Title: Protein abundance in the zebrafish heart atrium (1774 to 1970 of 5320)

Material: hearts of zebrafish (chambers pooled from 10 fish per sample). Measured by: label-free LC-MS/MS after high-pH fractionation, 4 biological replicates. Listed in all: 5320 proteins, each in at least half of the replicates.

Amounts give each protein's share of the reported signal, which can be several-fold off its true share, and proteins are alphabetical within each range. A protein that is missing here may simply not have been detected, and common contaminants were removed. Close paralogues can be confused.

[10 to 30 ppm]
gene,accession,name
ABHD14B,ENSDARP00000037812,abhydrolase domain containing 14B
acox1,ENSDARP00000049225,"acyl-Coenzyme A oxidase 1, palmitoyl"
acp6,ENSDARP00000091872,"acid phosphatase 6, lysophosphatidic"
adrm1,ENSDARP00000075874,adhesion regulating molecule 1
agrn,ENSDARP00000101095,agrin
akap1b,ENSDARP00000023057,A kinase (PRKA) anchor protein 1b
aldh1l2,ENSDARP00000093667,"aldehyde dehydrogenase 1 family, member L2"
aldh3a2b,ENSDARP00000103212,"aldehyde dehydrogenase 3 family, member A2b"
ank2a,ENSDARP00000006703,Uncharacterized protein
anxa1c,ENSDARP00000007799,annexin A1c
ap1g1,ENSDARP00000125083,"adaptor-related protein complex 1, gamma 1 subunit"
armc1,ENSDARP00000009420,armadillo repeat containing 1
arpc1b,ENSDARP00000038520,"actin related protein 2/3 complex, subunit 1B"
arpin,Q1LWJ6,Arpin
arrb2b,ENSDARP00000024694,"arrestin, beta 2b"
atl3,ENSDARP00000012931,atlastin 3
atp2a3,ENSDARP00000121065,"ATPase, Ca++ transporting, ubiquitous"
atp6v0d1,Q6PGV1,V-type proton ATPase subunit d 1
atpaf1,ENSDARP00000110144,ATP synthase mitochondrial F1 complex assembly factor 1
bag1,ENSDARP00000017212,BCL2-associated athanogene 1
bag6,ENSDARP00000102380,BCL2-associated athanogene 6
bbox1,ENSDARP00000104888,"butyrobetaine (gamma), 2-oxoglutarate dioxygenase 1 (gamma-butyrobetaine hydroxylase)"
bcam,ENSDARP00000105899,basal cell adhesion molecule (Lutheran blood group)
CAPN1,ENSDARP00000102675,"calpain 1, (mu/I) large subunit"
cav3,ENSDARP00000034317,caveolin 3
cd151,ENSDARP00000055842,CD151 molecule
cnn2,ENSDARP00000052060,calponin 2
coa6,ENSDARP00000116578,cytochrome c oxidase assembly factor 6 homolog (S. cerevisiae)
col12a1a,ENSDARP00000128902,"collagen, type XII, alpha 1a"
cops5,Q6PC30,COP9 signalosome complex subunit 5
cox17,ENSDARP00000119424,COX17 cytochrome c oxidase assembly homolog (S. cerevisiae)
crip3,ENSDARP00000063703,cysteine-rich protein 3
csrp1a,ENSDARP00000002532,cysteine and glycine-rich protein 1a
ctnnd1,ENSDARP00000096826,"catenin (cadherin-associated protein), delta 1"
ctsba,ENSDARP00000071885,"cathepsin B, a"
cul1a,ENSDARP00000109683,cullin 1a
cul3a,ENSDARP00000056881,cullin 3a
d2hgdh,ENSDARP00000079032,D-2-hydroxyglutarate dehydrogenase
dbnlb,ENSDARP00000104897,drebrin-like b
ddb1,ENSDARP00000097785,damage specific DNA binding protein 1
ddx39aa,ENSDARP00000008513,DEAD (Asp-Glu-Ala-Asp) box polypeptide 39Aa
dhx15,ENSDARP00000075688,DEAH (Asp-Glu-Ala-His) box polypeptide 15
dhx9,ENSDARP00000101202,DEAH (Asp-Glu-Ala-His) box polypeptide 9
dlg3,ENSDARP00000123717,"discs, large homolog 3 (Drosophila)"
ehd1a,ENSDARP00000015404,EH-domain containing 1a
eif3m,Q7T3B0,Eukaryotic translation initiation factor 3 subunit M
emc1,ENSDARP00000095043,ER membrane protein complex subunit 1
emilin1a,F1QC17,EMILIN-1-A
ENSDARG00000020270,ENSDARP00000090944,dynamin 2
ENSDARG00000074997,ENSDARP00000087750,myosin phosphatase Rho interacting protein
ENSDARP00000128768,ENSDARP00000128768,
erap2,ENSDARP00000103712,endoplasmic reticulum aminopeptidase 2
fahd2a,ENSDARP00000027775,fumarylacetoacetate hydrolase domain containing 2A
fhl2a,ENSDARP00000061576,four and a half LIM domains 2a
fj35g02,ENSDARP00000118388,"microtubule-associated protein, RP/EB family, member 3b"
fkbp1b,ENSDARP00000021881,FK506 binding protein 1b
foxk1,ENSDARP00000055200,forkhead box K1
fto,ENSDARP00000107656,fat mass and obesity associated
G3BP2,ENSDARP00000092787,
galm,ENSDARP00000074789,galactose mutarotase
gamt,Q71N41,Guanidinoacetate N-methyltransferase
gapvd1,ENSDARP00000102755,GTPase activating protein and VPS9 domains 1
gfpt1,ENSDARP00000074585,glutamine-fructose-6-phosphate transaminase 1
gga1,ENSDARP00000038214,"golgi associated, gamma adaptin ear containing, ARF binding protein 1"
gnai1,ENSDARP00000037326,"guanine nucleotide binding protein (G protein), alpha inhibiting activity polypeptide 1"
gorasp2,ENSDARP00000017335,golgi reassembly stacking protein 2
gpd1l,Q5XIZ6,Glycerol-3-phosphate dehydrogenase 1-like protein
gsk3ab,ENSDARP00000011670,glycogen synthase kinase 3 alpha b
gstk4,ENSDARP00000116637,glutathione S-transferase kappa 1
guk1a,ENSDARP00000096596,guanylate kinase 1a
gys1,ENSDARP00000043944,glycogen synthase 1 (muscle)
hars,ENSDARP00000123163,histidyl-tRNA synthetase
hdac1,ENSDARP00000051798,histone deacetylase 1
hhla2a.1,ENSDARP00000112179,HERV-H LTR-associating 2
hnrnpr,ENSDARP00000016984,heterogeneous nuclear ribonucleoprotein R
hpgd,ENSDARP00000015036,Uncharacterized protein
hsp70.1,ENSDARP00000109199,MCM5 minichromosome maintenance deficient 5 (S. cerevisiae)
hug,ENSDARP00000110047,
ide,ENSDARP00000097932,insulin-degrading enzyme
igbp1,ENSDARP00000015262,immunoglobulin (CD79A) binding protein 1
ipo7,ENSDARP00000102961,importin 7
itga3b,ENSDARP00000096662,"integrin, alpha 3b"
itgae.1,ENSDARP00000128773,"integrin, alpha E (antigen CD103, human mucosal lymphocyte antigen 1"
itih3a,ENSDARP00000113767,
lpp,ENSDARP00000113831,LIM domain containing preferred translocation partner in lipoma
lrp1ab,ENSDARP00000082641,low density lipoprotein receptor-related protein 1b
lrpap1,ENSDARP00000115274,low density lipoprotein receptor-related protein associated protein 1
lrrc17,ENSDARP00000055316,leucine rich repeat containing 17
lsm5,ENSDARP00000096681,"LSM5 homolog, U6 small nuclear RNA associated (S. cerevisiae)"
magoh,Q566Y8,Protein mago nashi homolog
manf,ENSDARP00000086515,mesencephalic astrocyte-derived neurotrophic factor
map1sa,ENSDARP00000080499,microtubule-associated protein 1S
mapk14b,ENSDARP00000035686,mitogen-activated protein kinase 14b
mark2a,ENSDARP00000040753,MAP/microtubule affinity-regulating kinase 2a
mat2b,ENSDARP00000123222,"methionine adenosyltransferase II, beta"
mbpa,ENSDARP00000126314,myelin basic protein a
mcu,ENSDARP00000108433,mitochondrial calcium uniporter
mfn1b,ENSDARP00000018935,mitofusin 1b
mfn2,ENSDARP00000123285,mitofusin 2
mia3,ENSDARP00000060504,"melanoma inhibitory activity family, member 3"
mrpl11,ENSDARP00000016196,mitochondrial ribosomal protein L11
mtx3,ENSDARP00000030405,metaxin 3
muc5.1,ENSDARP00000127611,"mucin 5AC, oligomeric mucus/gel-forming"
mydgf,ENSDARP00000096934,chromosome 19 open reading frame 10
naa10,ENSDARP00000095601,"N(alpha)-acetyltransferase 10, NatA catalytic subunit"
nae1,ENSDARP00000026192,nedd8 activating enzyme E1 subunit 1
ncln,Q6NZ07,BOS complex subunit ncln
ndufaf4,ENSDARP00000101916,"NADH dehydrogenase (ubiquinone) 1 alpha subcomplex, assembly factor 4"
ndufaf6,ENSDARP00000070200,"NADH dehydrogenase (ubiquinone) complex I, assembly factor 6"
necap2,ENSDARP00000067632,NECAP endocytosis associated 2
nfu1,ENSDARP00000114381,NFU1 iron-sulfur cluster scaffold homolog (S. cerevisiae)
nhlrc2,ENSDARP00000111365,NHL repeat containing 2
nmt1b,ENSDARP00000074254,N-myristoyltransferase 1b
nop56,ENSDARP00000099474,NOP56 ribonucleoprotein homolog
nop58,ENSDARP00000109194,NOP58 ribonucleoprotein homolog (yeast)
nploc4,ENSDARP00000096289,nuclear protein localization 4 homolog (S. cerevisiae)
nrbp1,ENSDARP00000114466,nuclear receptor binding protein 1
nudt5,ENSDARP00000099881,nudix (nucleoside diphosphate linked moiety X)-type motif 5
pabpn1,ENSDARP00000066721,"poly(A) binding protein, nuclear 1"
paics,ENSDARP00000048163,"phosphoribosylaminoimidazole carboxylase, phosphoribosylaminoimidazole succinocarboxamide synthetase"
paip2b,ENSDARP00000105079,poly(A) binding protein interacting protein 2B
palm1a,ENSDARP00000117034,paralemmin 1a
pam16,ENSDARP00000054355,presequence translocase-associated motor 16 homolog (S. cerevisiae)
papss2a,ENSDARP00000105775,3-phosphoadenosine 5-phosphosulfate synthase 2a
parvaa,ENSDARP00000094844,"parvin, alpha a"
pcnt,ENSDARP00000125930,pericentrin
pcyt1aa,ENSDARP00000105692,"phosphate cytidylyltransferase 1, choline, alpha a"
pdcd4a,ENSDARP00000034052,programmed cell death 4a
pds5a,ENSDARP00000109877,"PDS5, regulator of cohesion maintenance, homolog A (S. cerevisiae)"
pds5b,ENSDARP00000081680,"PDS5, regulator of cohesion maintenance, homolog B (S. cerevisiae)"
pfdn2,ENSDARP00000035261,prefoldin subunit 2
pfkma,ENSDARP00000023022,"phosphofructokinase, muscle a"
pgrmc2,ENSDARP00000014799,progesterone receptor membrane component 2
pitpnb,ENSDARP00000111558,"phosphotidylinositol transfer protein, beta"
pkig,ENSDARP00000107936,"protein kinase (cAMP-dependent, catalytic) inhibitor gamma"
porb,ENSDARP00000123832,P450 (cytochrome) oxidoreductase
ppp2r5eb,ENSDARP00000091097,"protein phosphatase 2, regulatory subunit B, epsilon isoform b"
ppp3r1b,ENSDARP00000091642,"protein phosphatase 3 (formerly 2B), regulatory s1ubunit B, alpha isoform, b"
ppp5c,ENSDARP00000092872,"protein phosphatase 5, catalytic subunit"
ppp6r2a,ENSDARP00000066960,"protein phosphatase 6, regulatory subunit 2a"
prdx1,ENSDARP00000076104,peroxiredoxin 1
prep,ENSDARP00000103810,prolyl endopeptidase
prg4b,ENSDARP00000100074,proteoglycan 4b
prkcsh,ENSDARP00000025069,protein kinase C substrate 80K-H
prodhb,ENSDARP00000108900,
psmd4b,ENSDARP00000003398,"proteasome (prosome, macropain) 26S subunit, non-ATPase, 4b"
ptpn11a,ENSDARP00000076040,"protein tyrosine phosphatase, non-receptor type 11, a"
rab18b,ENSDARP00000042736,"RAB18B, member RAS oncogene family"
rab35b,ENSDARP00000039450,"RAB35, member RAS oncogene family b"
rab5aa,ENSDARP00000032505,"RAB5A, member RAS oncogene family, a"
rad23b,ENSDARP00000107646,RAD23 homolog B (S. cerevisiae)
ranbp3b,ENSDARP00000090946,RAN binding protein 3b
RAP1GDS1,ENSDARP00000101190,"RAP1, GTP-GDP dissociation stimulator 1"
rhebl1,ENSDARP00000057222,Ras homolog enriched in brain like 1
rock1,ENSDARP00000076414,"Rho-associated, coiled-coil containing protein kinase 1"
rock2b,ENSDARP00000008454,"rho-associated, coiled-coil containing protein kinase 2b"
rps15,ENSDARP00000095139,ribosomal protein S15
rras,ENSDARP00000014099,related RAS viral (r-ras) oncogene homolog
scrib,Q4H4B6,Protein scribble homolog
sec24c,ENSDARP00000127272,"SEC24 family, member C (S. cerevisiae)"
si:ch1073-174d20.2,ENSDARP00000127080,
si:ch211-133n4.9,ENSDARP00000095921,endonuclease domain containing 1
si:ch211-200p22.4,ENSDARP00000036958,
si:ch211-74m13.3,ENSDARP00000099661,
si:dkey-245p14.7,ENSDARP00000083382,F-box protein 10
si:dkey-27b3.2,ENSDARP00000075209,golgi phosphoprotein 3 (coat-protein)
sirt2,ENSDARP00000003412,"sirtuin 2 (silent mating type information regulation 2, homolog) 2 (S. cerevisiae)"
sirt5,ENSDARP00000104727,sirtuin (silent mating type information regulation 2 homolog) 5 (S. cerevisiae)
smtnb,ENSDARP00000116548,smoothelin b
smx5,ENSDARP00000095167,
smyd2a,ENSDARP00000071926,SET and MYND domain containing 2a
snrpf,ENSDARP00000053128,small nuclear ribonucleoprotein polypeptide F
SNRPG,ENSDARP00000125545,small nuclear ribonucleoprotein polypeptide G
spata20,ENSDARP00000066287,spermatogenesis associated 20
spcs3,ENSDARP00000109592,signal peptidase complex subunit 3 homolog (S. cerevisiae)
spock3,ENSDARP00000093744,"sparc/osteonectin, cwcv and kazal-like domains proteoglycan (testican) 3"
srp54,ENSDARP00000118188,signal recognition particle 54
srp68,ENSDARP00000111715,signal recognition particle 68
stam2,ENSDARP00000091347,signal transducing adaptor molecule (SH3 domain and ITAM motif) 2
strap,ENSDARP00000109783,serine/threonine kinase receptor associated protein
stx4,ENSDARP00000068873,syntaxin 4
sumo1,Q7SZR5,Small ubiquitin-related modifier 1
tardbpl,ENSDARP00000128116,"TAR DNA binding protein, like"
tha1,ENSDARP00000012444,threonine aldolase 1
tia1l,ENSDARP00000018009,"cytotoxic granule-associated RNA binding protein 1, like"
tmed2,ENSDARP00000121973,transmembrane emp24 domain trafficking protein 2
tnni1c,ENSDARP00000062422,"troponin I, skeletal, slow c"
tomm22,ENSDARP00000066387,translocase of outer mitochondrial membrane 22 homolog (yeast)
tpmt.1,ENSDARP00000072844,thiopurine S-methyltransferase
trim55a,ENSDARP00000047054,tripartite motif-containing 55a
tsn,ENSDARP00000061298,translin
ube2v2,Q6PEH5,Ubiquitin-conjugating enzyme E2 variant 2
uqcc3,ENSDARP00000121818,si:dkey-88p24.9
vps13c,ENSDARP00000102140,Uncharacterized protein
wu:fb62a02,ENSDARP00000095265,
zgc:111983,ENSDARP00000035524,
zgc:162396,ENSDARP00000092093,